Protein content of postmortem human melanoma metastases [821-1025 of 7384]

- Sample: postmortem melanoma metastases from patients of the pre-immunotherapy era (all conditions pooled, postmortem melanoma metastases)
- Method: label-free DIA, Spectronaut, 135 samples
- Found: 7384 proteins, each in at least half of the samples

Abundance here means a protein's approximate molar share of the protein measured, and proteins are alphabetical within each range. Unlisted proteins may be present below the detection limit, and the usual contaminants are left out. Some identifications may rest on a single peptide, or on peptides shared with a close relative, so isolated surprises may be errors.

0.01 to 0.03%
- A1BG, Alpha-1B-glycoprotein
- ABCE1, ATP-binding cassette sub-family E member 1
- ACAT2, Acetyl-CoA acetyltransferase, cytosolic
- ACLY, ATP-citrate synthase
- ACO1, Cytoplasmic aconitate hydratase
- ACOT13, Acyl-coenzyme A thioesterase 13
- ACSL3, Fatty acid CoA ligase Acsl3
- ACTL6A, Actin-like protein 6A
- AGT, Angiotensinogen
- AHSA1, Activator of 90 kDa heat shock protein ATPase homolog 1
- AHSG, Alpha-2-HS-glycoprotein
- ALDH4A1, Delta-1-pyrroline-5-carboxylate dehydrogenase, mitochondrial
- ALDH7A1, Alpha-aminoadipic semialdehyde dehydrogenase
- ALYREF, THO complex subunit 4
- AP2B1, AP-2 complex subunit beta
- APEH, Acylamino-acid-releasing enzyme
- APOC3, Apolipoprotein C-III
- ARGLU1, Arginine and glutamate-rich protein 1
- ARHGAP1, Rho GTPase-activating protein 1
- ASPH, Aspartyl/asparaginyl beta-hydroxylase
- ATL3, Atlastin-3
- ATOX1, Copper transport protein ATOX1
- ATP1B3, Sodium/potassium-transporting ATPase subunit beta-3
- ATP5F1E/ATP5F1EP2, ATP synthase F(1) complex subunit epsilon, mitochondrial
- ATP5ME, ATP synthase F(0) complex subunit e, mitochondrial
- ATP6V0D1, V-type proton ATPase subunit d 1
- BLVRA, Biliverdin reductase A
- BTF3L4, Transcription factor BTF3 homolog 4
- BZW1, eIF5-mimic protein 2
- CA3, Carbonic anhydrase 3
- CAND1, Cullin-associated NEDD8-dissociated protein 1
- CCS, Copper chaperone for superoxide dismutase
- CD47, Leukocyte surface antigen CD47
- CLTB, Clathrin light chain B
- CLU, Clusterin
- COL18A1, Collagen alpha-1(XVIII) chain
- COPZ1, Coatomer subunit zeta-1
- COX7C, Cytochrome c oxidase subunit 7C, mitochondrial
- CPNE3, Copine-3
- CSE1L, Exportin-2
- CTTN, Src substrate cortactin
- CYB5R1, NADH-cytochrome b5 reductase 1
- CYC1, Cytochrome c1, heme protein, mitochondrial
- DCXR, L-xylulose reductase
- DDX1, ATP-dependent RNA helicase DDX1
- DDX3Y, ATP-dependent RNA helicase DDX3Y
- DNAJA2, DnaJ homolog subfamily A member 2
- DNAJB11, DnaJ homolog subfamily B member 11
- DPT, Dermatopontin
- EHD3, EH domain-containing protein 3
- EIF2S2, Eukaryotic translation initiation factor 2 subunit 2
- EIF3B, Eukaryotic translation initiation factor 3 subunit B
- EIF3I, Eukaryotic translation initiation factor 3 subunit I
- EIF4A2, Eukaryotic initiation factor 4A-II
- EIF4B, Eukaryotic translation initiation factor 4B
- ELAVL2, ELAV-like protein 2
- EPRS1, Bifunctional glutamate/proline--tRNA ligase
- EPX, Eosinophil peroxidase
- ERLIN2, Erlin-2
- EWSR1, RNA-binding protein EWS
- EZR, Ezrin
- FARSA, Phenylalanine--tRNA ligase alpha subunit
- FASTKD2, FAST kinase domain-containing protein 2, mitochondrial
- FBN2, Fibrillin-2
- FHL1, Four and a half LIM domains protein 1
- FKBP3, Peptidyl-prolyl cis-trans isomerase FKBP3
- FTL, Ferritin light chain
- G3BP2, Ras GTPase-activating protein-binding protein 2
- G6PD, Glucose-6-phosphate 1-dehydrogenase
- GATD3, Glutamine amidotransferase-like class 1 domain-containing protein 3, mitochondrial
- GATM, Glycine amidinotransferase, mitochondrial
- GGCT, Gamma-glutamylcyclotransferase
- GGH, Gamma-glutamyl hydrolase
- GRB2, Growth factor receptor-bound protein 2
- GSPT1, Eukaryotic peptide chain release factor GTP-binding subunit ERF3A
- GSTM3, Glutathione S-transferase Mu 3
- H1-10, Histone H1.10
- HACD3, Very-long-chain (3R)-3-hydroxyacyl-CoA dehydratase 3
- HADH, Hydroxyacyl-coenzyme A dehydrogenase, mitochondrial
- HAPLN1, Hyaluronan and proteoglycan link protein 1
- HDLBP, Vigilin
- HEXA, Beta-hexosaminidase subunit alpha
- HLA-A, HLA class I histocompatibility antigen, A alpha chain
- HMGN1, Non-histone chromosomal protein HMG-14
- HSD17B12, Very-long-chain 3-oxoacyl-CoA reductase
- HYPK, Huntingtin-interacting protein K
- IDH3A, Isocitrate dehydrogenase [NAD] subunit alpha, mitochondrial
- IFI30, Gamma-interferon-inducible lysosomal thiol reductase
- IGHV3-30/IGHV3-30-5, Immunoglobulin heavy variable 3-30
- IGKV3-20, Immunoglobulin kappa variable 3-20
- IGLV3-10, Immunoglobulin lambda variable 3-10
- IKBIP, Inhibitor of nuclear factor kappa-B kinase-interacting protein
- ITGB1, Integrin beta-1
- ITPR1, Inositol 1,4,5-trisphosphate-gated calcium channel ITPR1
- KHDRBS3, KH domain-containing, RNA-binding, signal transduction-associated protein 3
- KIF23, Kinesin-like protein KIF23
- KIF5C, Kinesin heavy chain isoform 5C
- KNG1, Kininogen-1
- KRT18, Keratin, type I cytoskeletal 18
- LANCL1, Glutathione S-transferase LANCL1
- LSM2, U6 snRNA-associated Sm-like protein LSm2
- LSM3, U6 snRNA-associated Sm-like protein LSm3
- MAGOH, Protein mago nashi homolog
- MAPK1, Mitogen-activated protein kinase 1
- MAT2A, S-adenosylmethionine synthase isoform type-2
- ME2, NAD-dependent malic enzyme, mitochondrial
- MGST2, Microsomal glutathione S-transferase 2
- MLEC, Malectin
- MRE11, Double-strand break repair protein MRE11
- MTCH2, Mitochondrial carrier homolog 2
- MVP, Major vault protein
- NACA4P, Putative nascent polypeptide-associated complex subunit alpha-like protein
- NAGK, N-acetyl-D-glucosamine kinase
- NDUFAB1, Acyl carrier protein, mitochondrial
- NDUFB10, NADH dehydrogenase [ubiquinone] 1 beta subcomplex subunit 10
- NDUFS5, NADH dehydrogenase [ubiquinone] iron-sulfur protein 5
- NIBAN2, Protein Niban 2
- NNT, NAD(P) transhydrogenase, mitochondrial
- OGN, Mimecan
- OTUB1, Ubiquitin thioesterase OTUB1
- PACSIN1, Protein kinase C and casein kinase substrate in neurons protein 1
- PAFAH1B1, Platelet-activating factor acetylhydrolase IB subunit beta
- PARP1, Poly [ADP-ribose] polymerase 1
- PCNA, Proliferating cell nuclear antigen
- PCYOX1, Prenylcysteine oxidase 1
- PDCD6, Programmed cell death protein 6
- PDCD6IP, Programmed cell death 6-interacting protein
- PFDN1, Prefoldin subunit 1
- PGAM5, Serine/threonine-protein phosphatase PGAM5, mitochondrial
- PGM2, Phosphopentomutase
- PI4KA, Phosphatidylinositol 4-kinase alpha
- PKIB, cAMP-dependent protein kinase inhibitor beta
- PLOD3, Multifunctional procollagen lysine hydroxylase and glycosyltransferase LH3
- PLS1, Plastin-1
- PMP2, Myelin P2 protein
- PRKACB, cAMP-dependent protein kinase catalytic subunit beta
- PSMB1, Proteasome subunit beta type-1
- PSMB5, Proteasome subunit beta type-5
- PSMB7, Proteasome subunit beta type-7
- PSMB8, Proteasome subunit beta type-8
- PSMC1, 26S proteasome regulatory subunit 4
- PSMC5, 26S proteasome regulatory subunit 8
- PSMC6, 26S proteasome regulatory subunit 10B
- PSMD13, 26S proteasome non-ATPase regulatory subunit 13
- PSMD2, 26S proteasome non-ATPase regulatory subunit 2
- PTBP3, Polypyrimidine tract-binding protein 3
- PTMS, Parathymosin
- QKI, KH domain-containing RNA-binding protein QKI
- RAB10, Ras-related protein Rab-10
- RAB2A, Ras-related protein Rab-2A
- RAB2B, Ras-related protein Rab-2B
- RBM8A, RNA-binding protein 8A
- RCN2, Reticulocalbin-2
- REEP5, Receptor expression-enhancing protein 5
- RHOC, Rho-related GTP-binding protein RhoC
- RPL18A, Large ribosomal subunit protein eL20
- RPL31, Large ribosomal subunit protein eL31
- RPL36AL, Ribosomal protein eL42-like
- RPL37A, Large ribosomal subunit protein eL43
- RPP14, Ribonuclease P protein subunit p14
- RPS17, Small ribosomal subunit protein eS17
- RPS24, Small ribosomal subunit protein eS24
- RPS29, Small ribosomal subunit protein uS14
- RTEL1, Regulator of telomere elongation helicase 1
- RTN3, Reticulon-3
- S100A9, Protein S100-A9
- SAR1A, Small COPII coat GTPase SAR1A
- SBDS, Ribosome maturation protein SBDS
- SCP2, Sterol carrier protein 2
- SEC23A, Protein transport protein Sec23A
- SELENBP1, Methanethiol oxidase
- SELENOF, Selenoprotein F
- SEPTIN9, Septin-9
- SLC25A11, Mitochondrial 2-oxoglutarate/malate carrier protein
- SLC25A4, ADP/ATP translocase 1
- SLC25A6, ADP/ATP translocase 3
- SNRNP70, U1 small nuclear ribonucleoprotein 70 kDa
- SNRPA, U1 small nuclear ribonucleoprotein A
- SNRPB, Small nuclear ribonucleoprotein-associated proteins B and B'
- SNRPD2, Small nuclear ribonucleoprotein Sm D2
- SNRPF, Small nuclear ribonucleoprotein F
- SNX1, Sorting nexin-1
- SPCS3, Signal peptidase complex subunit 3
- SPTBN1, Spectrin beta chain, non-erythrocytic 1
- SRP14, Signal recognition particle 14 kDa protein
- SUCLG1, Succinate--CoA ligase [ADP/GDP-forming] subunit alpha, mitochondrial
- TAF4, Transcription initiation factor TFIID subunit 4
- TAPBP, Tapasin
- TARDBP, TAR DNA-binding protein 43
- TEX2, Testis-expressed protein 2
- TMEM109, Voltage-gated monoatomic cation channel TMEM109
- TMX1, Thioredoxin-related transmembrane protein 1
- TNPO1, Transportin-1
- TOP1, DNA topoisomerase 1
- TSN, Translin
- TUBB4A, Tubulin beta-4A chain
- TXNRD1, Thioredoxin reductase 1, cytoplasmic
- U2AF2, Splicing factor U2AF 65 kDa subunit
- UBE2I, SUMO-conjugating enzyme UBC9
- UQCR10, Cytochrome b-c1 complex subunit 9
- USO1, General vesicular transport factor p115
- UTRN, Utrophin
- UTY, Histone demethylase UTY
- VPS35, Vacuolar protein sorting-associated protein 35
- YKT6, Synaptobrevin homolog YKT6